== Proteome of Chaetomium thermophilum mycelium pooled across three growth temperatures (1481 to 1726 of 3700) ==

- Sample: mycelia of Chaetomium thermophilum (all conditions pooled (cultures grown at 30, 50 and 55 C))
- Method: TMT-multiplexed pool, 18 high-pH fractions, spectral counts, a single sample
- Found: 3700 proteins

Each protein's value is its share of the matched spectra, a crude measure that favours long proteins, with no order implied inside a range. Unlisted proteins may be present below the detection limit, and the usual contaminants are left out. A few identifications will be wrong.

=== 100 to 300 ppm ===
Gene,Protein
AHP1,Peroxiredoxin AHP1
CTHT_0000130,Putative rab guanyl-nucleotide exchange factor
CTHT_0000200,"Mannan endo-1,6-alpha-mannosidase"
CTHT_0000300,non-specific serine/threonine protein kinase
CTHT_0000310,DM2 domain-containing protein
CTHT_0000520,Phosphatidylinositol transfer protein SFH5
CTHT_0000680,K Homology domain-containing protein
CTHT_0001250,AAA+ ATPase domain-containing protein
CTHT_0001460,Insecticidal crystal toxin domain-containing protein
CTHT_0002060,Putative autophagy protein
CTHT_0002220,peptidyl-tRNA hydrolase
CTHT_0002380,alanine--glyoxylate transaminase
CTHT_0002640,Uncharacterized protein
CTHT_0002710,Uncharacterized protein
CTHT_0003230,26S proteasome regulatory subunit-like protein
CTHT_0003700,L-lactate dehydrogenase (cytochrome)
CTHT_0004520,WD40 repeat-containing protein
CTHT_0004980,LIM-domain binding protein-domain-containing protein
CTHT_0004990,Autophagy-related protein
CTHT_0005070,40S ribosomal protein s23-like protein
CTHT_0005420,Putative transcriptional repressor protein
CTHT_0005950,Uncharacterized protein
CTHT_0006710,Transcription initiation factor TFIID subunit 4
CTHT_0006750,Chromatin modification-related protein
CTHT_0007540,Putative inorganic phosphate transporter protein
CTHT_0008890,TATA element modulatory factor 1 TATA binding domain-containing protein
CTHT_0008950,Uncharacterized protein
CTHT_0009190,Signal peptidase complex subunit 2
CTHT_0009490,Replication factor C subunit 2
CTHT_0009520,Putative GTPase-activating protein
CTHT_0009570,Uncharacterized protein
CTHT_0009680,PH domain-containing protein
CTHT_0010170,RNA polymerase Rpb4/RPC9 core domain-containing protein
CTHT_0010220,Uncharacterized protein
CTHT_0010430,beta-glucosidase
CTHT_0010460,N-acetyltransferase domain-containing protein
CTHT_0010780,Glutamine synthetase
CTHT_0011310,GRIP domain-containing protein
CTHT_0011470,2-deoxy-D-gluconate 3-dehydrogenase-like protein
CTHT_0011490,Reductase-like protein
CTHT_0011740,IMP-specific 5'-nucleotidase 1
CTHT_0011850,Ribosomal protein L37
CTHT_0012340,Uncharacterized protein
CTHT_0012590,Eukaryotic translation initiation factor 1A
CTHT_0013270,E2 ubiquitin-conjugating enzyme
CTHT_0013780,Replication factor C subunit 5
CTHT_0014380,60S ribosomal protein L24-like protein
CTHT_0014570,Serine/threonine-protein kinase MEC1
CTHT_0014620,Phosducin-like protein
CTHT_0014630,Ribosomal protein s27-like protein
CTHT_0015900,Peptidyl-tRNA hydrolase-like protein
CTHT_0016380,Exosome complex exonuclease rrp6-like protein
CTHT_0016570,mitogen-activated protein kinase
CTHT_0016620,ubiquitinyl hydrolase 1
CTHT_0017610,serine C-palmitoyltransferase
CTHT_0019630,Uncharacterized protein
CTHT_0020100,Calcofluor white hypersensitive protein
CTHT_0021880,CBM1 domain-containing protein
CTHT_0022230,Putative FMN binding protein
CTHT_0022430,Mitochondrial inner membrane protease ATP23
CTHT_0022490,Importin N-terminal domain-containing protein
CTHT_0022940,MICOS complex subunit MIC10
CTHT_0023130,Putative bud site selection protein
CTHT_0023140,NADH-ubiquinone oxidoreductase B14 subunit-like protein
CTHT_0023570,NAD(+) diphosphatase
CTHT_0023750,L-type lectin-like domain-containing protein
CTHT_0024010,"5-aminolevulinate synthase, mitochondrial"
CTHT_0024740,Xaa-Pro aminopeptidase
CTHT_0024900,non-specific serine/threonine protein kinase
CTHT_0025390,4-nitrophenylphosphatase
CTHT_0025440,MIOS-like alpha-solenoid domain-containing protein
CTHT_0025600,Ubiquitin ligase activity-like protein
CTHT_0025670,U1 small nuclear ribonucleoprotein 70 kDa-like protein
CTHT_0025850,Ubiquitin-like 1-activating enzyme E1A
CTHT_0025910,Putative resistance protein
CTHT_0026480,Uncharacterized protein
CTHT_0026810,rRNA biogenesis protein RRP5
CTHT_0026860,Monooxygenase-like protein
CTHT_0027030,Prephenate dehydrogenase
CTHT_0027180,NADH:ubiquinone reductase (non-electrogenic)
CTHT_0027450,DUF1996 domain-containing protein
CTHT_0027550,H/ACA ribonucleoprotein complex subunit NOP10
CTHT_0027640,TBP-associated factor 6
CTHT_0027820,Putative GTP binding protein
CTHT_0028020,Putative GTP-binding protein
CTHT_0028230,Putative cleft lip and palate protein
CTHT_0028320,Protein YOP1
CTHT_0028350,Serine hydrolase-like protein
CTHT_0029570,Uncharacterized protein
CTHT_0029680,Large ribosomal subunit protein uL29m
CTHT_0030000,Mitochondrial fission 1 protein
CTHT_0030520,"2,4-dienoyl-CoA reductase [(3E)-enoyl-CoA-producing]"
CTHT_0031080,Phosphomevalonate kinase
CTHT_0031220,Translation machinery-associated protein 20
CTHT_0031410,Large ribosomal subunit protein uL11m
CTHT_0031900,NAD(P)-binding domain-containing protein
CTHT_0033010,Putative molybdenum ion binding protein
CTHT_0033240,Large ribosomal subunit protein uL23m
CTHT_0033700,Methylenetetrahydrofolate reductase-like protein
CTHT_0033940,Nudix hydrolase domain-containing protein
CTHT_0034750,Alpha-L-arabinofuranosidase
CTHT_0035270,Diphthine methyl ester synthase
CTHT_0035880,Histone transcription regulator 3 homolog
CTHT_0036200,E3 ubiquitin-protein ligase CHIP
CTHT_0037140,mRNA decay factor PAT1 domain-containing protein
CTHT_0037350,catechol O-methyltransferase
CTHT_0037480,CRAL-TRIO domain-containing protein
CTHT_0037780,RNA polymerase II subunit B1 CTD phosphatase RPAP2 homolog
CTHT_0037910,Senescence domain-containing protein
CTHT_0038300,tRNA (guanine(26)-N(2))-dimethyltransferase
CTHT_0038690,Cns1/TTC4 wheel domain-containing protein
CTHT_0039080,ADF-H domain-containing protein
CTHT_0039700,Microbial-type PARG catalytic domain-containing protein
CTHT_0040500,Mannose-6-phosphate isomerase
CTHT_0040850,Uncharacterized protein
CTHT_0041300,Protein kinase domain-containing protein
CTHT_0041370,NAD-dependent epimerase/dehydratase domain-containing protein
CTHT_0041440,Putative membrane bound hemoprotein
CTHT_0041850,Putative ADP-ribosylation factor
CTHT_0042070,NADP-dependent oxidoreductase domain-containing protein
CTHT_0042360,Serine/threonine-protein phosphatase 2A activator
CTHT_0042430,Major facilitator superfamily (MFS) profile domain-containing protein
CTHT_0042580,ENTH domain-containing protein
CTHT_0043470,"3'(2'),5'-bisphosphate nucleotidase"
CTHT_0043780,Splicing factor srp2-like protein
CTHT_0044130,Putative chromatin structure-remodeling complex protein
CTHT_0045060,Small ribosomal subunit protein mS35 mitochondrial conserved domain-containing protein
CTHT_0045300,DNA-directed RNA polymerase subunit
CTHT_0045530,V-type proton ATPase subunit G
CTHT_0046020,NADH-ubiquinone oxidoreductase-like protein
CTHT_0046200,Putative GAMM1 protein
CTHT_0046440,Holocytochrome c-type synthase
CTHT_0046520,Protein sip5
CTHT_0046680,Uncharacterized protein
CTHT_0047230,Anaphase-promoting complex subunit 4-like WD40 domain-containing protein
CTHT_0047270,Glucose-methanol-choline oxidoreductase N-terminal domain-containing protein
CTHT_0047330,NADH:flavin oxidoreductase/NADH oxidase N-terminal domain-containing protein
CTHT_0047420,Iron-sulfur cluster assembly protein
CTHT_0047820,RmlD-like substrate binding domain-containing protein
CTHT_0048430,Zn(2)-C6 fungal-type domain-containing protein
CTHT_0048500,THUMP domain-containing protein
CTHT_0048850,Swiss Army Knife RNA repair protein HAD domain-containing protein
CTHT_0049140,Secreted protein
CTHT_0049240,NADH dehydrogenase [ubiquinone] 1 alpha subcomplex subunit 13
CTHT_0050000,"Iron-sulfur clusters transporter ATM1, mitochondrial"
CTHT_0051240,Putative hmp1 protein
CTHT_0051430,Quinone oxidoreductase-like protein
CTHT_0051580,Reductase-like protein
CTHT_0051870,GOLD domain-containing protein
CTHT_0052080,Uncharacterized protein
CTHT_0052780,Maintenance of ploidy protein mob2
CTHT_0053140,Uridine nucleosidase-like protein
CTHT_0053250,Serine/threonine-protein phosphatase
CTHT_0053430,Lipocalin-like domain-containing protein
CTHT_0053710,Uncharacterized protein
CTHT_0053930,Prefoldin subunit 2
CTHT_0054120,Uncharacterized protein
CTHT_0054210,Tubulin-specific chaperone A
CTHT_0054340,Eukaryotic translation initiation factor 3 subunit M
CTHT_0054430,RNA helicase
CTHT_0054710,Putative GTPase activating protein
CTHT_0054790,Pre-mRNA processing factor 4 (PRP4)-like domain-containing protein
CTHT_0054900,116 kDa u5 small nuclear ribonucleoprotein component-like protein
CTHT_0055090,Thioredoxin-like fold domain-containing protein
CTHT_0055170,Ribosomal protein S8-like protein
CTHT_0055330,RRM domain-containing protein
CTHT_0055380,ENTH domain-containing protein
CTHT_0055930,Uncharacterized protein
CTHT_0056620,Conserved oligomeric Golgi complex subunit 4
CTHT_0056830,Uncharacterized protein
CTHT_0056860,Ubiquitin carboxyl-terminal hydrolase
CTHT_0056980,"ATP synthase F(0) complex subunit e, mitochondrial"
CTHT_0057100,Ubiquinone biosynthesis monooxygenase-like protein
CTHT_0057270,GTPase-activator protein for rho-like GTPases-like protein
CTHT_0057350,Ribosome recycling factor domain-containing protein
CTHT_0057470,Putative polyadenylation factor
CTHT_0057640,60S ribosomal protein l33-like protein
CTHT_0057710,aromatic-amino-acid transaminase
CTHT_0057810,Cytidine deaminase
CTHT_0058050,GOLD domain-containing protein
CTHT_0058240,Dynein light chain
CTHT_0058530,Endoplasmic oxidoreductin-1
CTHT_0058630,Ubiquitin-like protein
CTHT_0059790,N(6)-L-threonylcarbamoyladenine synthase
CTHT_0059840,ABM domain-containing protein
CTHT_0060810,Aspartyl-tRNA synthetase-like protein
CTHT_0060940,protein-histidine N-methyltransferase
CTHT_0061290,Serine/threonine-protein phosphatase 2A 56 kDa regulatory subunit
CTHT_0061350,Dihydroxyacetone kinase-like protein
CTHT_0061410,Putative cytoplasm protein
CTHT_0061790,"Monothiol glutaredoxin-5, mitochondrial"
CTHT_0062040,Elongator complex protein 2
CTHT_0062080,Putative nucleotide exchange factor
CTHT_0062240,C-8 sterol isomerase
CTHT_0062270,tRNA pseudouridine(55) synthase
CTHT_0062310,Uncharacterized protein
CTHT_0062490,RRM domain-containing protein
CTHT_0062560,Hydrolase-like protein
CTHT_0062690,Centractin
CTHT_0063050,ethanolamine-phosphate cytidylyltransferase
CTHT_0063190,Uncharacterized protein
CTHT_0063200,DNA replication licensing factor MCM2
CTHT_0063400,dihydroorotase
CTHT_0063510,NADH-ubiquinone oxidoreductase-like protein
CTHT_0063610,DNA-binding protein hexbp-like protein
CTHT_0064260,RING-type domain-containing protein
CTHT_0064370,Uncharacterized protein
CTHT_0064590,Putative pyridoxal phosphate binding protein
CTHT_0065060,Proteasome subunit beta
CTHT_0065350,MARVEL domain-containing protein
CTHT_0065460,Ste24 endopeptidase
CTHT_0065770,Carbohydrate kinase PfkB domain-containing protein
CTHT_0066060,Putative translation initiation factor
CTHT_0066700,ER membrane protein complex subunit 2
CTHT_0066810,H/ACA ribonucleoprotein complex subunit 2
CTHT_0066880,AB hydrolase-1 domain-containing protein
CTHT_0067060,tRNA methyltransferase-like protein
CTHT_0067200,Putative RNA binding protein
CTHT_0067280,Apurinic-apyrimidinic endonuclease 1
CTHT_0067660,Protein transport protein sec16
CTHT_0067720,Calcineurin subunit B
CTHT_0067960,Ubiquitin carboxyl-terminal hydrolase
CTHT_0068110,Importin N-terminal domain-containing protein
CTHT_0068240,Branchpoint-bridging protein
CTHT_0068880,Uncharacterized protein
CTHT_0069130,Mitochondrial inner membrane protein oxa1-like protein
CTHT_0069370,Guanine nucleotide-binding protein subunit gamma
CTHT_0069760,Uncharacterized protein
CTHT_0070070,Peptidyl-prolyl cis-trans isomerase
CTHT_0070190,1-acyl-sn-glycerol-3-phosphate acyltransferase
CTHT_0071060,ribonucleoside-diphosphate reductase
CTHT_0071710,GTP-binding protein 1-like protein
CTHT_0071830,Uncharacterized protein
CTHT_0072080,Thioredoxin domain-containing protein
CTHT_0072200,Defective in cullin neddylation protein
CTHT_0073250,Putative cleavage and polyadenylation protein
CTHT_0073330,Putative RNA binding protein
CTHT_0073420,Sorting nexin-4
CTHT_0074160,peptide-methionine (S)-S-oxide reductase
LIA1,Deoxyhypusine hydroxylase
NUP49,Nucleoporin NUP49
NUP84,Nucleoporin NUP84
POM33,Nucleoporin POM33
SEH1,Nucleoporin SEH1
TIF6,Eukaryotic translation initiation factor 6
uba4,Adenylyltransferase and sulfurtransferase uba4